# Testis anion transporter 1 (Slc26a8), Mus musculus

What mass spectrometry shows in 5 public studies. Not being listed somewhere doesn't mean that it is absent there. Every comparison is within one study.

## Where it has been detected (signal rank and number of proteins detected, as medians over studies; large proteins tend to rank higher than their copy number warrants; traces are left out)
- sperm: rank 1100 of 4200 (3 studies, 950 to 2200)
- round spermatids: rank 4400 of 7000 (1 study)
- testis: rank 5800 of 8400 (1 study)

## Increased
- sorted male germ cells from mouse testis; early diplotene vs late pachytene spermatocytes: 2.1-fold (n=3)